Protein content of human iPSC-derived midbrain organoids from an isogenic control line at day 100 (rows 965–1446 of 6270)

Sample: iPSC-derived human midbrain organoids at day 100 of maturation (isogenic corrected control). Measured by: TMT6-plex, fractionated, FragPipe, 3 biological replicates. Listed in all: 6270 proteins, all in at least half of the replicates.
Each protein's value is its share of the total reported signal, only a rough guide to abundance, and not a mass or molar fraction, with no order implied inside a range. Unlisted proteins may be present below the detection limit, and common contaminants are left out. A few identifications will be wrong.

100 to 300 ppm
gene	accession	protein
ABAT	P80404	4-aminobutyrate aminotransferase, mitochondrial
ABCF1	Q8NE71	ATP-binding cassette sub-family F member 1
ABLIM1	O14639	Actin-binding LIM protein 1
ACAP2	Q15057	Arf-GAP with coiled-coil, ANK repeat and PH domain-containing protein 2
ACIN1	Q9UKV3	Apoptotic chromatin condensation inducer in the nucleus
ACOT1	Q86TX2	Acyl-coenzyme A thioesterase 1
ACSL1	P33121	Long-chain-fatty-acid--CoA ligase 1
ACSS2	Q9NR19	Acetyl-coenzyme A synthetase, cytoplasmic
ADAMTSL4	Q6UY14	ADAMTS-like protein 4
ADD2	P35612	Beta-adducin
ADRM1	Q16186	Proteasomal ubiquitin receptor ADRM1
AGPS	O00116	Alkyldihydroxyacetonephosphate synthase, peroxisomal
AIMP1	Q12904	Aminoacyl tRNA synthase complex-interacting multifunctional protein 1
AIMP2	Q13155	Aminoacyl tRNA synthase complex-interacting multifunctional protein 2
AK1	P00568	Adenylate kinase isoenzyme 1
AK2	P54819	Adenylate kinase 2, mitochondrial
AK3	Q9UIJ7	GTP:AMP phosphotransferase AK3, mitochondrial
AKAP9	Q99996	A-kinase anchor protein 9
AKR1C2	P52895	Aldo-keto reductase family 1 member C2
ALDH1A1	P00352	Aldehyde dehydrogenase 1A1
ALDH3A2	P51648	Aldehyde dehydrogenase family 3 member A2
ANK3	Q12955	Ankyrin-3
ANKFY1	Q9P2R3	Rabankyrin-5
AP1G1	O43747	AP-1 complex subunit gamma-1
AP2A2	O94973	AP-2 complex subunit alpha-2
AP3D1	O14617	AP-3 complex subunit delta-1
APEH	P13798	Acylamino-acid-releasing enzyme
API5	Q9BZZ5	Apoptosis inhibitor 5
ARF3	P61204	ADP-ribosylation factor 3
ARFGAP2	Q8N6H7	ADP-ribosylation factor GTPase-activating protein 2
ASAH1	Q13510	Acid ceramidase
ATG7	O95352	Ubiquitin-like modifier-activating enzyme ATG7
ATP2B1	P20020	Plasma membrane calcium-transporting ATPase 1
ATP5PB	P24539	ATP synthase peripheral stalk subunit b, mitochondrial
ATP6V0A1	Q93050	V-type proton ATPase 116 kDa subunit a 1
ATXN10	Q9UBB4	Ataxin-10
BCAM	P50895	Basal cell adhesion molecule
BCAN	Q96GW7	Brevican core protein
BCAT1	P54687	Branched-chain-amino-acid aminotransferase, cytosolic
BLVRB	P30043	Flavin reductase (NADPH)
BPNT1	O95861	3'(2'),5'-bisphosphate nucleotidase 1
BPNT2	Q9NX62	Golgi-resident adenosine 3',5'-bisphosphate 3'-phosphatase
BUB3	O43684	Mitotic checkpoint protein BUB3
CADPS	Q9ULU8	Calcium-dependent secretion activator 1
CAP2	P40123	Adenylyl cyclase-associated protein 2
CAPN5	O15484	Calpain-5
CBX1	P83916	Chromobox protein homolog 1
CCAR1	Q8IX12	Cell division cycle and apoptosis regulator protein 1
CCDC124	Q96CT7	Coiled-coil domain-containing protein 124
CCDC88A	Q3V6T2	Girdin
CCDC91	Q7Z6B0	Coiled-coil domain-containing protein 91
CD44	P16070	CD44 antigen
CDC5L	Q99459	Cell division cycle 5-like protein
CDK5RAP3	Q96JB5	CDK5 regulatory subunit-associated protein 3
CELF1	Q92879	CUGBP Elav-like family member 1
CFL2	Q9Y281	Cofilin-2
CHID1	Q9BWS9	Chitinase domain-containing protein 1
CHMP1B	Q7LBR1	Charged multivesicular body protein 1b
CHMP2A	O43633	Charged multivesicular body protein 2a
CHMP5	Q9NZZ3	Charged multivesicular body protein 5
CLIC1	O00299	Chloride intracellular channel protein 1
CLIC4	Q9Y696	Chloride intracellular channel protein 4
CLINT1	Q14677	Clathrin interactor 1
CLIP1	P30622	CAP-Gly domain-containing linker protein 1
CMBL	Q96DG6	Carboxymethylenebutenolidase homolog
CNBP	P62633	CCHC-type zinc finger nucleic acid binding protein
COL21A1	Q96P44	Collagen alpha-1(XXI) chain
COL28A1	Q2UY09	Collagen alpha-1(XXVIII) chain
COL5A3	P25940	Collagen alpha-3(V) chain
COL9A1	P20849	Collagen alpha-1(IX) chain
COPS4	Q9BT78	COP9 signalosome complex subunit 4
CORO1A	P31146	Coronin-1A
CORO2B	Q9UQ03	Coronin-2B
CORO7	P57737	Coronin-7
CPE	P16870	Carboxypeptidase E
CPNE1	Q99829	Copine-1
CPSF7	Q8N684	Cleavage and polyadenylation specificity factor subunit 7
CRAT	P43155	Carnitine O-acetyltransferase
CRTAP	O75718	Cartilage-associated protein
CRYAB	P02511	Alpha-crystallin B chain
CTBP1	Q13363	C-terminal-binding protein 1
CTSC	P53634	Dipeptidyl peptidase 1
CUL1	Q13616	Cullin-1
CUL2	Q13617	Cullin-2
CYB5R1	Q9UHQ9	NADH-cytochrome b5 reductase 1
CYB5R3	P00387	NADH-cytochrome b5 reductase 3
CYC1	P08574	Cytochrome c1, heme protein, mitochondrial
CYFIP2	Q96F07	Cytoplasmic FMR1-interacting protein 2
CYRIB	Q9NUQ9	CYFIP-related Rac1 interactor B
DDAH1	O94760	N(G),N(G)-dimethylarginine dimethylaminohydrolase 1
DDX21	Q9NR30	Nucleolar RNA helicase 2
DDX42	Q86XP3	ATP-dependent RNA helicase DDX42
DECR1	Q16698	2,4-dienoyl-CoA reductase [(3E)-enoyl-CoA-producing], mitochondrial
DHX36	Q9H2U1	ATP-dependent DNA/RNA helicase DHX36
DIAPH1	O60610	Protein diaphanous homolog 1
DKC1	O60832	H/ACA ribonucleoprotein complex subunit DKC1
DLGAP4	Q9Y2H0	Disks large-associated protein 4
DNAJA1	P31689	DnaJ homolog subfamily A member 1
DNAJA2	O60884	DnaJ homolog subfamily A member 2
DNAJC13	O75165	DnaJ homolog subfamily C member 13
DNAJC7	Q99615	DnaJ homolog subfamily C member 7
DNM3	Q9UQ16	Dynamin-3
DPP3	Q9NY33	Dipeptidyl peptidase 3
DPP7	Q9UHL4	Dipeptidyl peptidase 2
DPYD	Q12882	Dihydropyrimidine dehydrogenase [NADP(+)]
DSP	P15924	Desmoplakin
DYSF	O75923	Dysferlin
ECPAS	Q5VYK3	Proteasome adapter and scaffold protein ECM29
EDF1	O60869	Endothelial differentiation-related factor 1
EGFL8	Q99944	Epidermal growth factor-like protein 8
EGFR	P00533	Epidermal growth factor receptor
EIF3I	Q13347	Eukaryotic translation initiation factor 3 subunit I
EIF3J	O75822	Eukaryotic translation initiation factor 3 subunit J
EIF3L	Q9Y262	Eukaryotic translation initiation factor 3 subunit L
EIF4A2	Q14240	Eukaryotic initiation factor 4A-II
EIF4G3	O43432	Eukaryotic translation initiation factor 4 gamma 3
EIF4H	Q15056	Eukaryotic translation initiation factor 4H
ELAVL1	Q15717	ELAV-like protein 1
EML2	O95834	Echinoderm microtubule-associated protein-like 2
ENDOD1	O94919	Endonuclease domain-containing 1 protein
EPM2AIP1	Q7L775	EPM2A-interacting protein 1
ESYT1	Q9BSJ8	Extended synaptotagmin-1
ESYT2	A0FGR8	Extended synaptotagmin-2
EXOC2	Q96KP1	Exocyst complex component 2
FAHD2A	Q96GK7	Oxaloacetate tautomerase FAHD2A, mitochondrial
FAM114A1	Q8IWE2	Protein NOXP20
FAM120A	Q9NZB2	Constitutive coactivator of PPAR-gamma-like protein 1
FAT4	Q6V0I7	Protocadherin Fat 4
FBL	P22087	rRNA 2'-O-methyltransferase fibrillarin
FBLN1	P23142	Fibulin-1
FBN3	Q75N90	Fibrillin-3
FDPS	P14324	Farnesyl pyrophosphate synthase
FGL2	Q14314	Fibroleukin
FHL1	Q13642	Four and a half LIM domains protein 1
FKBP15	Q5T1M5	FK506-binding protein 15
FKBP7	Q9Y680	Peptidyl-prolyl cis-trans isomerase FKBP7
FKBP8	Q14318	Peptidyl-prolyl cis-trans isomerase FKBP8
FLOT1	O75955	Flotillin-1
FLOT2	Q14254	Flotillin-2
FMOD	Q06828	Fibromodulin
FN3K	Q9H479	Fructosamine-3-kinase
FUBP3	Q96I24	Far upstream element-binding protein 3
FYCO1	Q9BQS8	FYVE and coiled-coil domain-containing protein 1
G3BP2	Q9UN86	Ras GTPase-activating protein-binding protein 2
GALNT2	Q10471	Polypeptide N-acetylgalactosaminyltransferase 2
GAPVD1	Q14C86	GTPase-activating protein and VPS9 domain-containing protein 1
GBE1	Q04446	1,4-alpha-glucan-branching enzyme
GEMIN5	Q8TEQ6	Gem-associated protein 5
GGCT	O75223	Gamma-glutamylcyclotransferase
GGH	Q92820	Gamma-glutamyl hydrolase
GIT1	Q9Y2X7	ARF GTPase-activating protein GIT1
GLOD4	Q9HC38	Glyoxalase domain-containing protein 4
GNAI1	P63096	Guanine nucleotide-binding protein G(i) subunit alpha-1
GNAQ	P50148	Guanine nucleotide-binding protein G(q) subunit alpha
GNAS	Q5JWF2	Guanine nucleotide-binding protein G(s) subunit alpha isoforms XLas
GNB2	P62879	Guanine nucleotide-binding protein G(I)/G(S)/G(T) subunit beta-2
GNL1	P36915	Guanine nucleotide-binding protein-like 1
GOLGA4	Q13439	Golgin subfamily A member 4
GOLIM4	O00461	Golgi integral membrane protein 4
GPC4	O75487	Glypican-4
GPD1	P21695	Glycerol-3-phosphate dehydrogenase [NAD(+)], cytoplasmic
GRHPR	Q9UBQ7	Glyoxylate reductase/hydroxypyruvate reductase
GRIPAP1	Q4V328	GRIP1-associated protein 1
GRPEL1	Q9HAV7	GrpE protein homolog 1, mitochondrial
GSK3B	P49841	Glycogen synthase kinase-3 beta
GSR	P00390	Glutathione reductase, mitochondrial
GSTM2	P28161	Glutathione S-transferase Mu 2
GSTM3	P21266	Glutathione S-transferase Mu 3
GSTP1	P09211	Glutathione S-transferase P
GUSB	P08236	Beta-glucuronidase
H1-1	Q02539	Histone H1.1
HCFC1	P51610	Host cell factor 1
HDAC2	Q92769	Histone deacetylase 2
HDGF	P51858	Hepatoma-derived growth factor
HEXA	P06865	Beta-hexosaminidase subunit alpha
HEXB	P07686	Beta-hexosaminidase subunit beta
HMGA2	P52926	High mobility group protein HMGI-C
HMGN4	O00479	High mobility group nucleosome-binding domain-containing protein 4
HNRNPA0	Q13151	Heterogeneous nuclear ribonucleoprotein A0
HNRNPF	P52597	Heterogeneous nuclear ribonucleoprotein F
HPRT1	P00492	Hypoxanthine-guanine phosphoribosyltransferase
HSDL2	Q6YN16	Hydroxysteroid dehydrogenase-like protein 2
HSPA2	P54652	Heat shock-related 70 kDa protein 2
HSPB1	P04792	Heat shock protein beta-1
IARS2	Q9NSE4	Isoleucine--tRNA ligase, mitochondrial
IDH3A	P50213	Isocitrate dehydrogenase [NAD] subunit alpha, mitochondrial
IDH3B	O43837	Isocitrate dehydrogenase [NAD] subunit beta, mitochondrial
IDH3G	P51553	Isocitrate dehydrogenase [NAD] subunit gamma, mitochondrial
IGSF8	Q969P0	Immunoglobulin superfamily member 8
INPPL1	O15357	Phosphatidylinositol 3,4,5-trisphosphate 5-phosphatase 2
IPO5	O00410	Importin-5
IPO7	O95373	Importin-7
IPO9	Q96P70	Importin-9
IQSEC1	Q6DN90	IQ motif and SEC7 domain-containing protein 1
ITSN1	Q15811	Intersectin-1
IVD	P26440	Isovaleryl-CoA dehydrogenase, mitochondrial
KIF1A	Q12756	Kinesin-like protein KIF1A
KIF21A	Q7Z4S6	Kinesin-like protein KIF21A
KRAS	P01116	GTPase KRas
LARS2	Q15031	Leucine--tRNA ligase, mitochondrial
LASP1	Q14847	LIM and SH3 domain protein 1
LCMT1	Q9UIC8	Leucine carboxyl methyltransferase 1
LEMD2	Q8NC56	LEM domain-containing protein 2
LGALS1	P09382	Galectin-1
LIG3	P49916	DNA ligase 3
LIMCH1	Q9UPQ0	LIM and calponin homology domains-containing protein 1
LMAN2	Q12907	Vesicular integral-membrane protein VIP36
LRRC40	Q9H9A6	Leucine-rich repeat-containing protein 40
LRRC59	Q96AG4	Leucine-rich repeat-containing protein 59
LSAMP	Q13449	Limbic system-associated membrane protein
LTBP1	Q14766	Latent-transforming growth factor beta-binding protein 1
LUC7L2	Q9Y383	Putative RNA-binding protein Luc7-like 2
M6PR	P20645	Cation-dependent mannose-6-phosphate receptor
MAN2B1	O00754	Lysosomal alpha-mannosidase
MANF	P55145	Mesencephalic astrocyte-derived neurotrophic factor
MAP1S	Q66K74	Microtubule-associated protein 1S
MAP2K1	Q02750	Dual specificity mitogen-activated protein kinase kinase 1
MAP2K2	P36507	Dual specificity mitogen-activated protein kinase kinase 2
MAP7D2	Q96T17	MAP7 domain-containing protein 2
MAPRE2	Q15555	Microtubule-associated protein RP/EB family member 2
MAPRE3	Q9UPY8	Microtubule-associated protein RP/EB family member 3
MCM6	Q14566	DNA replication licensing factor MCM6
MDK	P21741	Midkine
MECP2	P51608	Methyl-CpG-binding protein 2
MIA3	Q5JRA6	Transport and Golgi organization protein 1 homolog
MLEC	Q14165	Malectin
MME	P08473	Neprilysin
MOGS	Q13724	Mannosyl-oligosaccharide glucosidase
MOV10	Q9HCE1	Helicase MOV-10
MSH6	P52701	DNA mismatch repair protein Msh6
MTA2	O94776	Metastasis-associated protein MTA2
MTCL3	Q5TF21	Microtubule cross-linking factor 3
MTDH	Q86UE4	Protein LYRIC
MTHFD1L	Q6UB35	Monofunctional C1-tetrahydrofolate synthase, mitochondrial
MYBBP1A	Q9BQG0	Myb-binding protein 1A
MYBPC1	Q00872	Myosin-binding protein C, slow-type
MYBPC2	Q14324	Myosin-binding protein C, fast-type
MYL11	Q96A32	Myosin regulatory light chain 11
MYOM1	P52179	Myomesin-1
MYOM2	P54296	Myomesin-2
NADK2	Q4G0N4	NAD kinase 2, mitochondrial
NAGK	Q9UJ70	N-acetyl-D-glucosamine kinase
NAP1L4	Q99733	Nucleosome assembly protein 1-like 4
NAPA	P54920	Alpha-soluble NSF attachment protein
NAPB	Q9H115	Beta-soluble NSF attachment protein
NAT10	Q9H0A0	RNA cytidine acetyltransferase
NAV1	Q8NEY1	Neuron navigator 1
NBAS	A2RRP1	NBAS subunit of NRZ tethering complex
NDUFS2	O75306	NADH dehydrogenase [ubiquinone] iron-sulfur protein 2, mitochondrial
NDUFS3	O75489	NADH dehydrogenase [ubiquinone] iron-sulfur protein 3, mitochondrial
NIF3L1	Q9GZT8	NIF3-like protein 1
NIPSNAP2	O75323	Protein NipSnap homolog 2
NLN	Q9BYT8	Neurolysin, mitochondrial
NMT1	P30419	Glycylpeptide N-tetradecanoyltransferase 1
NOC2L	Q9Y3T9	Nucleolar complex protein 2 homolog
NPLOC4	Q8TAT6	Nuclear protein localization protein 4 homolog
NPTN	Q9Y639	Neuroplastin
NPTX2	P47972	Neuronal pentraxin-2
NSDHL	Q15738	Sterol-4-alpha-carboxylate 3-dehydrogenase, decarboxylating
NSUN2	Q08J23	RNA cytosine C(5)-methyltransferase NSUN2
NUCB1	Q02818	Nucleobindin-1
NUDCD3	Q8IVD9	NudC domain-containing protein 3
NUDT3	O95989	Diphosphoinositol polyphosphate phosphohydrolase 1
NUDT4	Q9NZJ9	Diphosphoinositol polyphosphate phosphohydrolase 2
NUP155	O75694	Nuclear pore complex protein Nup155
NUP205	Q92621	Nuclear pore complex protein Nup205
NUP98	P52948	Nuclear pore complex protein Nup98-Nup96
OLFML2A	Q68BL7	Olfactomedin-like protein 2A
OPTN	Q96CV9	Optineurin
OSBP	P22059	Oxysterol-binding protein 1
OSBPL8	Q9BZF1	Oxysterol-binding protein-related protein 8
OTUB1	Q96FW1	Ubiquitin thioesterase OTUB1
OXSR1	O95747	Serine/threonine-protein kinase OSR1
P3H3	Q8IVL6	Prolyl 3-hydroxylase 3
PACS1	Q6VY07	Phosphofurin acidic cluster sorting protein 1
PALLD	Q8WX93	Palladin
PANK4	Q9NVE7	4'-phosphopantetheine phosphatase
PAPSS1	O43252	Bifunctional 3'-phosphoadenosine 5'-phosphosulfate synthase 1
PBXIP1	Q96AQ6	Pre-B-cell leukemia transcription factor-interacting protein 1
PC	P11498	Pyruvate carboxylase, mitochondrial
PCBP1	Q15365	Poly(rC)-binding protein 1
PCCA	P05165	Propionyl-CoA carboxylase alpha chain, mitochondrial
PCNA	P12004	Proliferating cell nuclear antigen
PCYOX1	Q9UHG3	Prenylcysteine oxidase 1
PDCD11	Q14690	Protein RRP5 homolog
PDHB	P11177	Pyruvate dehydrogenase E1 component subunit beta, mitochondrial
PDIA5	Q14554	Protein disulfide-isomerase A5
PDP1	Q9P0J1	[Pyruvate dehydrogenase [acetyl-transferring]]-phosphatase 1, mitochondrial
PEBP1	P30086	Phosphatidylethanolamine-binding protein 1
PFAS	O15067	Phosphoribosylformylglycinamidine synthase
PGRMC2	O15173	Membrane-associated progesterone receptor component 2
PICALM	Q13492	Phosphatidylinositol-binding clathrin assembly protein
PITRM1	Q5JRX3	Presequence protease, mitochondrial
PLAA	Q9Y263	Phospholipase A-2-activating protein
PLCD1	P51178	1-phosphatidylinositol 4,5-bisphosphate phosphodiesterase delta-1
PLCG1	P19174	1-phosphatidylinositol 4,5-bisphosphate phosphodiesterase gamma-1
PLEKHD1	A6NEE1	Pleckstrin homology domain-containing family D member 1
PLIN3	O60664	Perilipin-3
PLP1	P60201	Myelin proteolipid protein
PLXNA4	Q9HCM2	Plexin-A4
PLXNB2	O15031	Plexin-B2
PMP2	P02689	Myelin P2 protein
PNPT1	Q8TCS8	Polyribonucleotide nucleotidyltransferase 1, mitochondrial
POGLUT3	Q7Z4H8	Protein O-glucosyltransferase 3
POLR2A	P24928	DNA-directed RNA polymerase II subunit RPB1
POLR2B	P30876	DNA-directed RNA polymerase II subunit RPB2
PPM1A	P35813	Protein phosphatase 1A
PPP1CB	P62140	Serine/threonine-protein phosphatase PP1-beta catalytic subunit
PPP2R2A	P63151	Serine/threonine-protein phosphatase 2A 55 kDa regulatory subunit B alpha isoform
PPP3CA	Q08209	Protein phosphatase 3 catalytic subunit alpha
PRCP	P42785	Lysosomal Pro-X carboxypeptidase
PRDX5	P30044	Peroxiredoxin-5, mitochondrial
PRELP	P51888	Prolargin
PRKG1	Q13976	cGMP-dependent protein kinase 1
PRKRA	O75569	Interferon-inducible double-stranded RNA-dependent protein kinase activator A
PRMT1	Q99873	Protein arginine N-methyltransferase 1
PRMT5	O14744	Protein arginine N-methyltransferase 5
PRPF31	Q8WWY3	U4/U6 small nuclear ribonucleoprotein Prp31
PRPF40A	O75400	Pre-mRNA-processing factor 40 homolog A
PRRC2C	Q9Y520	Protein PRRC2C
PSMB7	Q99436	Proteasome subunit beta type-7
PSMD5	Q16401	26S proteasome non-ATPase regulatory subunit 5
PTGES3	Q15185	Prostaglandin E synthase 3
PTK7	Q13308	Inactive tyrosine-protein kinase 7
PUF60	Q9UHX1	Poly(U)-binding-splicing factor PUF60
PYCR1	P32322	Pyrroline-5-carboxylate reductase 1, mitochondrial
PYGM	P11217	Glycogen phosphorylase, muscle form
QDPR	P09417	Dihydropteridine reductase
RAB10	P61026	Ras-related protein Rab-10
RAB21	Q9UL25	Ras-related protein Rab-21
RAB35	Q15286	Ras-related protein Rab-35
RAB3GAP1	Q15042	Rab3 GTPase-activating protein catalytic subunit
RAB3GAP2	Q9H2M9	Rab3 GTPase-activating protein non-catalytic subunit
RAP1B	P61224	Ras-related protein Rap-1b
RAP1GDS1	P52306	Rap1 GTPase-GDP dissociation stimulator 1
RBM10	P98175	RNA-binding protein 10
RBM12	Q9NTZ6	RNA-binding protein 12
RBM12B	Q8IXT5	RNA-binding protein 12B
RBM25	P49756	RNA-binding protein 25
RBM4	Q9BWF3	RNA-binding protein 4
REEP5	Q00765	Receptor expression-enhancing protein 5
RELN	P78509	Reelin
RER1	O15258	Protein RER1
RFTN1	Q14699	Raftlin
RNMT	O43148	mRNA cap guanine-N(7) methyltransferase
RNPEP	Q9H4A4	Aminopeptidase B
RPL11	P62913	Large ribosomal subunit protein uL5
RPL13	P26373	Large ribosomal subunit protein eL13
RPL14	P50914	Large ribosomal subunit protein eL14
RPL18	Q07020	Large ribosomal subunit protein eL18
RPL36A	P83881	Large ribosomal subunit protein eL42
RPN2	P04844	Dolichyl-diphosphooligosaccharide--protein glycosyltransferase subunit 2
RPS10	P46783	Small ribosomal subunit protein eS10
RPS12	P25398	Small ribosomal subunit protein eS12
RPS14	P62263	Small ribosomal subunit protein uS11
RPS17	P08708	Small ribosomal subunit protein eS17
RPS20	P60866	Small ribosomal subunit protein uS10
RPS25	P62851	Small ribosomal subunit protein eS25
RRM1	P23921	Ribonucleoside-diphosphate reductase large subunit
RUVBL1	Q9Y265	RuvB-like 1
S100A6	P06703	Protein S100-A6
SAE1	Q9UBE0	SUMO-activating enzyme subunit 1
SAMHD1	Q9Y3Z3	Deoxynucleoside triphosphate triphosphohydrolase SAMHD1
SARDH	Q9UL12	Sarcosine dehydrogenase, mitochondrial
SARNP	P82979	SAP domain-containing ribonucleoprotein
SART3	Q15020	Spliceosome associated factor 3, U4/U6 recycling protein
SCAMP3	O14828	Secretory carrier-associated membrane protein 3
SCCPDH	Q8NBX0	Saccharopine dehydrogenase-like oxidoreductase
SCFD1	Q8WVM8	Sec1 family domain-containing protein 1
SEC23IP	Q9Y6Y8	SEC23-interacting protein
SEC24D	O94855	Protein transport protein Sec24D
SEC61A1	P61619	Protein transport protein Sec61 subunit alpha isoform 1
SEC61B	P60468	Protein transport protein Sec61 subunit beta
SEC62	Q99442	Translocation protein SEC62
SEL1L	Q9UBV2	Protein sel-1 homolog 1
SELENBP1	Q13228	Methanethiol oxidase
SEMA3C	Q99985	Semaphorin-3C
SF3A3	Q12874	Splicing factor 3A subunit 3
SFRP1	Q8N474	Secreted frizzled-related protein 1
SGCD	Q92629	Delta-sarcoglycan
SH3KBP1	Q96B97	SH3 domain-containing kinase-binding protein 1
SKIC3	Q6PGP7	Superkiller complex protein 3
SKIC8	Q9GZS3	Superkiller complex protein 8
SLC25A1	P53007	Tricarboxylate transport protein, mitochondrial
SLC25A22	Q9H936	Mitochondrial glutamate carrier 1
SLC25A24	Q6NUK1	Mitochondrial adenyl nucleotide antiporter SLC25A24
SLC2A1	P11166	Solute carrier family 2, facilitated glucose transporter member 1
SMARCA4	P51532	SWI/SNF-related matrix-associated actin-dependent regulator of chromatin subfamily A member 4
SMARCC1	Q92922	SWI/SNF complex subunit SMARCC1
SMU1	Q2TAY7	WD40 repeat-containing protein SMU1
SNAP25	P60880	Synaptosomal-associated protein 25
SNRNP70	P08621	U1 small nuclear ribonucleoprotein 70 kDa
SNRPA1	P09661	U2 small nuclear ribonucleoprotein A'
SNRPN	P63162	Small nuclear ribonucleoprotein-associated protein N
SNX1	Q13596	Sorting nexin-1
SOD1	P00441	Superoxide dismutase [Cu-Zn]
SOD2	P04179	Superoxide dismutase [Mn], mitochondrial
SON	P18583	Protein SON
SORBS1	Q9BX66	Sorbin and SH3 domain-containing protein 1
SORD	Q00796	Sorbitol dehydrogenase
SPAG9	O60271	C-Jun-amino-terminal kinase-interacting protein 4
SPARC	P09486	SPARC
SPATS2L	Q9NUQ6	SPATS2-like protein
SPCS2	Q15005	Signal peptidase complex subunit 2
SPOCK3	Q9BQ16	Testican-3
SPTLC2	O15270	Serine palmitoyltransferase 2
SRP54	P61011	Signal recognition particle subunit SRP54
SRPRA	P08240	Signal recognition particle receptor subunit alpha
SRSF2	Q01130	Serine/arginine-rich splicing factor 2
SRSF6	Q13247	Serine/arginine-rich splicing factor 6
SRSF7	Q16629	Serine/arginine-rich splicing factor 7
SSBP1	Q04837	Single-stranded DNA-binding protein, mitochondrial
STAT1	P42224	Signal transducer and activator of transcription 1-alpha/beta
STOM	P27105	Stomatin
STRAP	Q9Y3F4	Serine-threonine kinase receptor-associated protein
STT3B	Q8TCJ2	Dolichyl-diphosphooligosaccharide--protein glycosyltransferase subunit STT3B
STX7	O15400	Syntaxin-7
SUCLG1	P53597	Succinate--CoA ligase [ADP/GDP-forming] subunit alpha, mitochondrial
SUGT1	Q9Y2Z0	Protein SGT1 homolog
SULF2	Q8IWU5	Extracellular sulfatase Sulf-2
SUN1	O94901	SUN domain-containing protein 1
SUN2	Q9UH99	SUN domain-containing protein 2
SUPT5H	O00267	Transcription elongation factor SPT5
SVIL	O95425	Supervillin
SWAP70	Q9UH65	Switch-associated protein 70
SYNJ1	O43426	Synaptojanin-1
SYT2	Q8N9I0	Synaptotagmin-2
TARS1	P26639	Threonine--tRNA ligase 1, cytoplasmic
TBC1D2B	Q9UPU7	TBC1 domain family member 2B
TBC1D9B	Q66K14	TBC1 domain family member 9B
TBCA	O75347	Tubulin-specific chaperone A
TBCB	Q99426	Tubulin-folding cofactor B
TBCD	Q9BTW9	Tubulin-specific chaperone D
TCERG1	O14776	Transcription elongation regulator 1
TECR	Q9NZ01	Very-long-chain enoyl-CoA reductase
TES	Q9UGI8	Testin
THOP1	P52888	Thimet oligopeptidase
THYN1	Q9P016	Thymocyte nuclear protein 1
TIMP3	P35625	Metalloproteinase inhibitor 3
TIPRL	O75663	TIP41-like protein
TJP1	Q07157	Tight junction protein 1
TM9SF3	Q9HD45	Transmembrane 9 superfamily member 3
TM9SF4	Q92544	Transmembrane 9 superfamily member 4
TMA7	Q9Y2S6	Translation machinery-associated protein 7
TMOD2	Q9NZR1	Tropomodulin-2
TMPO	P42166	Lamina-associated polypeptide 2, isoform alpha
TNNT3	P45378	Troponin T, fast skeletal muscle
TNS1	Q9HBL0	Tensin-1
TOE1	Q96GM8	Target of EGR1 protein 1
TPM3	P06753	Tropomyosin alpha-3 chain
TPP1	O14773	Tripeptidyl-peptidase 1
TPPP3	Q9BW30	Tubulin polymerization-promoting protein family member 3
TRNT1	Q96Q11	CCA tRNA nucleotidyltransferase 1, mitochondrial
TSG101	Q99816	Tumor susceptibility gene 101 protein
TSN	Q15631	Translin
TUBA1B	P68363	Tubulin alpha-1B chain
TUBB4A	P04350	Tubulin beta-4A chain
TWF2	Q6IBS0	Twinfilin-2
TXLNA	P40222	Alpha-taxilin
U2AF1	Q01081	Splicing factor U2AF 35 kDa subunit
U2AF2	P26368	Splicing factor U2AF 65 kDa subunit
UBA2	Q9UBT2	SUMO-activating enzyme subunit 2
UBAP2L	Q14157	Ubiquitin-associated protein 2-like
UBE2M	P61081	NEDD8-conjugating enzyme Ubc12
UBE3A	Q05086	Ubiquitin-protein ligase E3A
UFD1	Q92890	Ubiquitin recognition factor in ER-associated degradation protein 1
UNC45B	Q8IWX7	Protein unc-45 homolog B
UQCRFS1	P47985	Cytochrome b-c1 complex subunit Rieske, mitochondrial
USP7	Q93009	Ubiquitin carboxyl-terminal hydrolase 7
VAPB	O95292	Vesicle-associated membrane protein-associated protein B/C
VPS11	Q9H270	Vacuolar protein sorting-associated protein 11 homolog
VPS13C	Q709C8	Intermembrane lipid transfer protein VPS13C
VPS29	Q9UBQ0	Vacuolar protein sorting-associated protein 29
VPS4B	O75351	Vacuolar protein sorting-associated protein 4B
WDR18	Q9BV38	WD repeat-containing protein 18
WDR44	Q5JSH3	WD repeat-containing protein 44
WNK1	Q9H4A3	Serine/threonine-protein kinase WNK1
YES1	P07947	Tyrosine-protein kinase Yes
ZC3H15	Q8WU90	Zinc finger CCCH domain-containing protein 15
ZFR	Q96KR1	Zinc finger RNA-binding protein
ZNF512	Q96ME7	Zinc finger protein 512
ZNF638	Q14966	Zinc finger protein 638